Proteins in serum-free conditioned medium from human NCI-H23 lung adenocarcinoma cells (rows 1–212 of 4680)

NCI-H23 is a human lung adenocarcinoma cell line. After growth in serum-containing RPMI, the cells were washed and left to condition serum-free RPMI for 24 hours. The medium was then cleared of cells and concentrated for proteomics. The study asked how lung tumour secretomes influence endothelial cell plasticity.

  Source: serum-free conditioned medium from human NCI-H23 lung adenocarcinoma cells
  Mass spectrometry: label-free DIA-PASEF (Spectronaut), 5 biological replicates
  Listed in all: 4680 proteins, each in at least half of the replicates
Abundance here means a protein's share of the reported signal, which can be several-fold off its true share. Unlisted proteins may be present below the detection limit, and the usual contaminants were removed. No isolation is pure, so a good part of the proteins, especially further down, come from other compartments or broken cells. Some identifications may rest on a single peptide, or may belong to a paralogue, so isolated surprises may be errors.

  ACTB – Actin, cytoplasmic 1	3.1%, annotated in: cytoplasm and cytoskeleton
  TPI1 – Triosephosphate isomerase	2.5%, annotated in: cytoplasm
  LDHA – L-lactate dehydrogenase A chain	1.6%, annotated in: cytoplasm
  HSP90AB1 – Heat shock protein HSP 90-beta	1.4%, annotated in: cytoplasm and melanosome
  ALDOA – Fructose-bisphosphate aldolase A	1.3%, annotated in: cytoplasm and myofibril
  LDHB – L-lactate dehydrogenase B chain	1.2%, annotated in: cytoplasm and mitochondrion
  EEF1A1 – Elongation factor 1-alpha 1	1.2%, annotated in: cytoplasm and nucleus
  UBB/UBC – Polyubiquitin-B	1.2%, annotated in: cytoplasm and nucleus
  TAGLN2 – Transgelin-2	1.2%
  NME2 – Nucleoside diphosphate kinase B	1.1%, annotated in: cytoplasm and cell projection
  CFL1 – Cofilin-1	0.97%, annotated in: nucleus and cytoplasm
  PKM – Pyruvate kinase PKM	0.9%, annotated in: cytoplasm and nucleus
  PPIA – Peptidyl-prolyl cis-trans isomerase A	0.88%, annotated in: cytoplasm and secreted
  S100A6 – Protein S100-A6	0.81%, annotated in: nucleus and cytoplasm
  HSPA8 – Heat shock cognate 71 kDa protein	0.78%, annotated in: cytoplasm and melanosome
  HSPE1 – 10 kDa heat shock protein, mitochondrial	0.74%, annotated in: mitochondrion
  PGK1 – Phosphoglycerate kinase 1	0.74%, annotated in: cytoplasm and cytosol
  EEF2 – Elongation factor 2	0.72%, annotated in: cytoplasm and nucleus
  PFN1 – Profilin-1	0.7%, annotated in: cytoplasm and cytoskeleton
  TPM2 – Tropomyosin beta chain	0.7%, annotated in: cytoplasm and cytoskeleton
  PRDX1 – Peroxiredoxin-1	0.65%, annotated in: cytoplasm and melanosome
  HSPA1A/HSPA1B – Heat shock 70 kDa protein 1A	0.62%, annotated in: cytoplasm and nucleus
  PTMS – Parathymosin	0.56%
  YWHAE – 14-3-3 protein epsilon	0.54%, annotated in: nucleus and cytoplasm
  TUBB4B – Tubulin beta-4B chain	0.52%, annotated in: cytoplasm and cytoskeleton
  MDH1 – Malate dehydrogenase, cytoplasmic	0.5%, annotated in: cytoplasm and cytosol
  HSP90AA1 – Heat shock protein HSP 90-alpha	0.47%, annotated in: nucleus and cytoplasm
  YWHAZ – 14-3-3 protein zeta/delta	0.45%, annotated in: cytoplasm and melanosome
  PEBP1 – Phosphatidylethanolamine-binding protein 1	0.45%, annotated in: cytoplasm
  EIF5A – Eukaryotic translation initiation factor 5A-1	0.43%, annotated in: cytoplasm and nucleus
  VIM – Vimentin	0.4%, annotated in: cytoplasm and cytoskeleton
  GAPDH – Glyceraldehyde-3-phosphate dehydrogenase	0.4%, annotated in: cytoplasm and cytosol
  RAN – GTP-binding nuclear protein Ran	0.39%, annotated in: nucleus and cytoplasm
  TXN – Thioredoxin	0.38%, annotated in: nucleus and cytoplasm
  KRT8 – Keratin, type II cytoskeletal 8	0.37%, annotated in: cytoplasm and nucleus
  VCP – Transitional endoplasmic reticulum ATPase	0.36%, annotated in: cytoplasm and cytosol
  H4C1 – Histone H4	0.33%, annotated in: nucleus and chromosome
  CLIC1 – Chloride intracellular channel protein 1	0.33%, annotated in: nucleus and cytoplasm
  ACTBL2 – Beta-actin-like protein 2	0.32%, annotated in: cytoplasm and cytoskeleton
  YWHAB – 14-3-3 protein beta/alpha	0.32%, annotated in: cytoplasm and melanosome
  PSAP – Prosaposin	0.32%, annotated in: lysosome and secreted
  GDI1 – Rab GDP dissociation inhibitor alpha	0.31%, annotated in: cytoplasm and Golgi
  MAGEA4 – Melanoma-associated antigen 4	0.3%
  CRIP1 – Cysteine-rich protein 1	0.29%
  EEF1G – Elongation factor 1-gamma	0.28%
  STMN1 – Stathmin	0.27%, annotated in: cytoplasm and cytoskeleton
  FSCN1 – Fascin	0.27%, annotated in: cytoplasm and cytosol
  FKBP4 – Peptidyl-prolyl cis-trans isomerase FKBP4	0.25%, annotated in: cytoplasm and cytosol
  HNRNPA2B1 – Heterogeneous nuclear ribonucleoproteins A2/B1	0.25%, annotated in: nucleus and nucleoplasm
  FLNA – Filamin-A	0.25%, annotated in: cytoplasm and cell cortex
  TFPI2 – Tissue factor pathway inhibitor 2	0.25%, annotated in: secreted
  KRT18 – Keratin, type I cytoskeletal 18	0.24%, annotated in: nucleus and cytoplasm
  PGAM1 – Phosphoglycerate mutase 1	0.23%
  TKT – Transketolase	0.23%
  GSTO1 – Glutathione S-transferase omega-1	0.23%, annotated in: cytoplasm and cytosol
  TUBB – Tubulin beta chain	0.23%, annotated in: cytoplasm and cytoskeleton
  PRDX6 – Peroxiredoxin-6	0.23%, annotated in: cytoplasm and lysosome
  H3C1/H3-3A/H3-4/… – Histone H3.1	0.23%, annotated in: nucleus and chromosome
  LMNA – Prelamin-A/C	0.22%, annotated in: nucleus and nucleoplasm
  PLTP – Phospholipid transfer protein	0.22%, annotated in: secreted and nucleus
  GPI – Glucose-6-phosphate isomerase	0.22%, annotated in: cytoplasm and secreted
  ENO1 – Alpha-enolase	0.21%, annotated in: cytoplasm and cell membrane
  CALM1/CALM2/CALM3 – Calmodulin-1	0.21%, annotated in: cytoplasm and cytoskeleton
  PSMA7 – Proteasome subunit alpha type-7	0.21%, annotated in: cytoplasm and nucleus
  HSPD1 – 60 kDa heat shock protein, mitochondrial	0.21%, annotated in: mitochondrion
  NQO1 – NAD(P)H dehydrogenase [quinone] 1	0.21%, annotated in: cytoplasm and cytosol
  HSPA2 – Heat shock-related 70 kDa protein 2	0.2%, annotated in: cytoplasm and cytoskeleton
  TRIP10 – Cdc42-interacting protein 4	0.2%, annotated in: cytoplasm and cytoskeleton
  PDIA3 – Protein disulfide-isomerase A3	0.19%, annotated in: endoplasmic reticulum and melanosome
  GDI2 – Rab GDP dissociation inhibitor beta	0.19%, annotated in: cytoplasm and membrane
  MIF – Macrophage migration inhibitory factor	0.18%, annotated in: secreted and cytoplasm
  S100A11 – Protein S100-A11	0.18%, annotated in: cytoplasm and nucleus
  COTL1 – Coactosin-like protein	0.18%, annotated in: cytoplasm and cytoskeleton
  AMPD3 – AMP deaminase 3	0.18%
  UCHL1 – Ubiquitin carboxyl-terminal hydrolase isozyme L1	0.18%, annotated in: cytoplasm and endoplasmic reticulum
  LGALS1 – Galectin-1	0.18%, annotated in: secreted and extracellular space
  FDPS – Farnesyl pyrophosphate synthase	0.18%, annotated in: cytoplasm
  HSPA5 – Endoplasmic reticulum chaperone BiP	0.17%, annotated in: endoplasmic reticulum and melanosome
  TPM3 – Tropomyosin alpha-3 chain	0.17%, annotated in: cytoplasm and cytoskeleton
  TMSB10 – Thymosin beta-10	0.17%, annotated in: cytoplasm and cytoskeleton
  NCL – Nucleolin	0.17%, annotated in: nucleus and nucleolus
  CLU – Clusterin	0.17%, annotated in: secreted and cytoplasm
  MSN – Moesin	0.17%, annotated in: cell membrane and cytoplasm
  BASP1 – Brain acid soluble protein 1	0.17%, annotated in: cell membrane and cell projection
  PSMA1 – Proteasome subunit alpha type-1	0.17%, annotated in: cytoplasm and nucleus
  TXNDC17 – Thioredoxin domain-containing protein 17	0.17%, annotated in: cytoplasm
  ANP32A – Acidic leucine-rich nuclear phosphoprotein 32 family member A	0.17%, annotated in: nucleus and cytoplasm
  CLSTN1 – Calsyntenin-1	0.16%, annotated in: postsynaptic cell membrane and endoplasmic reticulum
  IGFBP2 – Insulin-like growth factor-binding protein 2	0.16%, annotated in: secreted
  PDIA4 – Protein disulfide-isomerase A4	0.16%, annotated in: endoplasmic reticulum and melanosome
  PSMA6 – Proteasome subunit alpha type-6	0.16%, annotated in: cytoplasm and nucleus
  NME1 – Nucleoside diphosphate kinase A	0.16%, annotated in: cytoplasm and nucleus
  HNRNPC – Heterogeneous nuclear ribonucleoproteins C1/C2	0.16%, annotated in: nucleus
  CD44 – CD44 antigen	0.15%, annotated in: cell membrane and cell projection
  ADGRG6 – Adhesion G-protein coupled receptor G6	0.15%, annotated in: cell membrane
  RDX – Radixin	0.15%, annotated in: cell membrane and cytoplasm
  CST3 – Cystatin-C	0.15%, annotated in: secreted
  PSMA5 – Proteasome subunit alpha type-5	0.15%, annotated in: cytoplasm and nucleus
  HNRNPA1 – Heterogeneous nuclear ribonucleoprotein A1	0.15%, annotated in: nucleus and cytoplasm
  NPTX1 – Neuronal pentraxin-1	0.15%, annotated in: secreted and cytoplasmic vesicle
  ANXA1 – Annexin A1	0.15%, annotated in: nucleus and cytoplasm
  NEDD8 – Ubiquitin-like protein NEDD8	0.15%, annotated in: nucleus
  SUMO2 – Small ubiquitin-related modifier 2	0.15%, annotated in: nucleus and pml body
  SET – Protein SET	0.15%, annotated in: cytoplasm and cytosol
  PSMB5 – Proteasome subunit beta type-5	0.15%, annotated in: cytoplasm and nucleus
  CAP1 – Adenylyl cyclase-associated protein 1	0.14%, annotated in: cell membrane
  RPL12 – Large ribosomal subunit protein uL11	0.14%, annotated in: cytoplasm
  GLO1 – Lactoylglutathione lyase	0.14%
  YWHAG – 14-3-3 protein gamma	0.14%, annotated in: cytoplasm and cytosol
  NUTF2 – Nuclear transport factor 2	0.14%, annotated in: cytoplasm and cytosol
  CYCS – Cytochrome c	0.14%, annotated in: mitochondrion
  ACLY – ATP-citrate synthase	0.14%, annotated in: cytoplasm and cytosol
  PSMA4 – Proteasome subunit alpha type-4	0.14%, annotated in: cytoplasm and nucleus
  PPIB – Peptidyl-prolyl cis-trans isomerase B	0.14%, annotated in: virion and endoplasmic reticulum
  ECPAS – Proteasome adapter and scaffold protein ECM29	0.14%, annotated in: endoplasmic reticulum and endosome
  HSP90B1 – Endoplasmin	0.14%, annotated in: endoplasmic reticulum and sarcoplasmic reticulum lumen
  NUCB1 – Nucleobindin-1	0.14%, annotated in: Golgi and cytoplasm
  ACTG1 – Actin, cytoplasmic 2	0.14%, annotated in: cytoplasm and cytoskeleton
  PAICS – Bifunctional phosphoribosylaminoimidazole carboxylase/phosphoribosylaminoimidazole succinocarboxamide synthetase	0.13%
  TIMP1 – Metalloproteinase inhibitor 1	0.13%, annotated in: secreted
  RUVBL2 – RuvB-like 2	0.13%, annotated in: nucleus and nucleoplasm
  DDT – D-dopachrome decarboxylase	0.13%, annotated in: cytoplasm
  PA2G4 – Proliferation-associated protein 2G4	0.13%, annotated in: cytoplasm and nucleus
  ANXA5 – Annexin A5	0.13%
  H2AC11/H2AC20/H2AC18/… – Histone H2A type 1	0.13%, annotated in: nucleus and chromosome
  RACK1 – Small ribosomal subunit protein RACK1	0.13%, annotated in: cell membrane and cytoplasm
  EEF1D – Elongation factor 1-delta	0.13%, annotated in: nucleus
  BSG – Basigin	0.13%, annotated in: melanosome and cell membrane
  AKR1B1 – Aldo-keto reductase family 1 member B1	0.13%, annotated in: cytoplasm
  CCT8 – T-complex protein 1 subunit theta	0.12%, annotated in: cytoplasm and cytoskeleton
  PCNA – Proliferating cell nuclear antigen	0.12%, annotated in: nucleus
  UBE2V1 – Ubiquitin-conjugating enzyme E2 variant 1	0.12%, annotated in: nucleus
  EIF6 – Eukaryotic translation initiation factor 6	0.12%, annotated in: cytoplasm and nucleus
  TUBA4B – Tubulin-like protein alpha-4B	0.12%, annotated in: cytoplasm and cytoskeleton
  ARPC4 – Actin-related protein 2/3 complex subunit 4	0.12%, annotated in: cytoplasm and cytoskeleton
  GSTP1 – Glutathione S-transferase P	0.12%, annotated in: cytoplasm and mitochondrion
  GOT1 – Aspartate aminotransferase, cytoplasmic	0.12%, annotated in: cytoplasm
  THBS1 – Thrombospondin-1	0.12%, annotated in: secreted and cell surface
  C3 – Complement C3	0.12%, annotated in: secreted and cell surface
  CNN2 – Calponin-2	0.11%
  AGRN – Agrin	0.11%, annotated in: secreted and extracellular space
  ZYX – Zyxin	0.11%, annotated in: cytoplasm and cytoskeleton
  AHSA1 – Activator of 90 kDa heat shock protein ATPase homolog 1	0.11%, annotated in: cytoplasm and cytosol
  MYL6B – Myosin light chain 6B	0.11%
  MDH2 – Malate dehydrogenase, mitochondrial	0.11%, annotated in: mitochondrion
  CTTN – Src substrate cortactin	0.11%, annotated in: cytoplasm and cytoskeleton
  NACA – Nascent polypeptide-associated complex subunit alpha, muscle-specific form	0.11%, annotated in: cytoplasm and nucleus
  ACTA1 – Actin, alpha skeletal muscle	0.11%, annotated in: cytoplasm and cytoskeleton
  TALDO1 – Transaldolase	0.11%, annotated in: nucleus and cytoplasm
  SDC1 – Syndecan-1	0.11%, annotated in: membrane and secreted
  EIF4A1 – Eukaryotic initiation factor 4A-I	0.11%, annotated in: cytoplasm and perinuclear region
  AHCY – Adenosylhomocysteinase	0.11%, annotated in: cytoplasm and melanosome
  CCT4 – T-complex protein 1 subunit delta	0.11%, annotated in: cytoplasm and melanosome
  LTA4H – Leukotriene A-4 hydrolase	0.11%, annotated in: cytoplasm
  VCL – Vinculin	0.11%, annotated in: cell membrane and cell junction
  UBA1 – Ubiquitin-like modifier-activating enzyme 1	0.11%, annotated in: cytoplasm and mitochondrion
  PARK7 – Parkinson disease protein 7	0.1%, annotated in: cell membrane and cytoplasm
  AK2 – Adenylate kinase 2, mitochondrial	0.1%, annotated in: mitochondrion
  HINT1 – Adenosine 5'-monophosphoramidase HINT1	0.1%, annotated in: cytoplasm and nucleus
  PABPC1 – Polyadenylate-binding protein 1	0.1%, annotated in: cytoplasm and stress granule
  APEX1 – DNA repair nuclease/redox regulator APEX1	0.1%, annotated in: nucleus and nucleolus
  GOT2 – Aspartate aminotransferase, mitochondrial	0.1%, annotated in: mitochondrion and cell membrane
  PDIA6 – Protein disulfide-isomerase A6	0.1%, annotated in: endoplasmic reticulum and cell membrane
  SCG2 – Secretogranin-2	0.1%, annotated in: secreted
  GSS – Glutathione synthetase	0.1%
  PSMB4 – Proteasome subunit beta type-4	0.1%, annotated in: cytoplasm and nucleus
  YBX1 – Y-box-binding protein 1	0.1%, annotated in: cytoplasm and nucleus
  RPSA – Small ribosomal subunit protein uS2	0.099%, annotated in: cell membrane and cytoplasm
  TMSB4X – Thymosin beta-4	0.099%, annotated in: cytoplasm and cytoskeleton
  PSMB7 – Proteasome subunit beta type-7	0.099%, annotated in: cytoplasm and nucleus
  RAP1B – Ras-related protein Rap-1b	0.098%, annotated in: cell membrane and cytoplasm
  CCT2 – T-complex protein 1 subunit beta	0.098%, annotated in: cytoplasm
  EIF4B – Eukaryotic translation initiation factor 4B	0.097%
  CTSD – Cathepsin D	0.097%, annotated in: lysosome and melanosome
  HDGFL2 – Hepatoma-derived growth factor-related protein 2	0.097%, annotated in: nucleus and cytoplasm
  CTSZ – Cathepsin Z	0.097%, annotated in: lysosome
  CLTA – Clathrin light chain A	0.094%, annotated in: cytoplasmic vesicle membrane and membrane
  TUBA1B – Tubulin alpha-1B chain	0.094%, annotated in: cytoplasm and cytoskeleton
  USP19 – Ubiquitin carboxyl-terminal hydrolase 19	0.094%, annotated in: endoplasmic reticulum
  CAPZA1 – F-actin-capping protein subunit alpha-1	0.094%, annotated in: cytoplasm and cytoskeleton
  ACTN1 – Alpha-actinin-1	0.094%, annotated in: cytoplasm and cytoskeleton
  P4HB – Protein disulfide-isomerase	0.093%, annotated in: endoplasmic reticulum and melanosome
  NUDC – Nuclear migration protein nudC	0.093%, annotated in: cytoplasm and cytoskeleton
  ADM – Pro-adrenomedullin	0.092%, annotated in: secreted
  HSPA4 – Heat shock 70 kDa protein 4	0.092%, annotated in: cytoplasm
  TNFRSF12A – Tumor necrosis factor receptor superfamily member 12A	0.092%, annotated in: membrane
  SDC4 – Syndecan-4	0.092%, annotated in: membrane and secreted
  RAD23B – UV excision repair protein RAD23 homolog B	0.092%, annotated in: nucleus and cytoplasm
  RAB11B – Ras-related protein Rab-11B	0.092%, annotated in: recycling endosome membrane and cytoplasmic vesicle
  SEMA4B – Semaphorin-4B	0.091%, annotated in: membrane
  TPM4 – Tropomyosin alpha-4 chain	0.091%, annotated in: cytoplasm and cytoskeleton
  MAPRE1 – Microtubule-associated protein RP/EB family member 1	0.091%, annotated in: cytoplasm and cytoskeleton
  GGH – Gamma-glutamyl hydrolase	0.091%, annotated in: secreted and extracellular space
  WDR1 – WD repeat-containing protein 1	0.091%, annotated in: cytoplasm and cytoskeleton
  TCP1 – T-complex protein 1 subunit alpha	0.09%, annotated in: cytoplasm and cytosol
  PPARD – Peroxisome proliferator-activated receptor delta	0.09%, annotated in: nucleus
  FHL1 – Four and a half LIM domains protein 1	0.089%, annotated in: cytoplasm and nucleus
  CLEC11A – C-type lectin domain family 11 member A	0.089%, annotated in: cytoplasm and secreted
  PYGL – Glycogen phosphorylase, liver form	0.089%, annotated in: cytoplasm and cytosol
  DAG1 – Dystroglycan 1	0.089%, annotated in: secreted and extracellular space
  PSMB1 – Proteasome subunit beta type-1	0.089%, annotated in: cytoplasm and nucleus
  PSMB2 – Proteasome subunit beta type-2	0.088%, annotated in: cytoplasm and nucleus
  H2BC12/H2BC12L/H2BC5/… – Histone H2B type 1-K	0.088%, annotated in: nucleus and chromosome
  CDV3 – Protein CDV3 homolog	0.087%, annotated in: cytoplasm
  LMNB2 – Lamin-B2	0.087%, annotated in: nucleus
  PSMB6 – Proteasome subunit beta type-6	0.086%, annotated in: cytoplasm and nucleus
  RPL10A – Large ribosomal subunit protein uL1	0.086%, annotated in: cytoplasm
  ERH – Enhancer of rudimentary homolog	0.086%, annotated in: nucleus
  SF3B2 – Splicing factor 3B subunit 2	0.085%, annotated in: nucleus
  LAMB1 – Laminin subunit beta-1	0.085%, annotated in: secreted and extracellular space
  SH3BGRL3 – SH3 domain-binding glutamic acid-rich-like protein 3	0.085%, annotated in: cytoplasm and cytosol
  ANXA2 – Annexin A2	0.084%, annotated in: secreted and extracellular space

This secretome is dominated by cytosolic proteins: glycolytic enzymes (TPI1, LDHA, ALDOA, PKM, GAPDH), actin-binding proteins, translation factors and 14-3-3 proteins. That pattern suggests much of the protein comes from cell leakage or vesicles, with relatively few classically secreted proteins near the top. Vimentin, tropomyosin beta and the cancer-testis antigen MAGEA4 are also detected at high levels.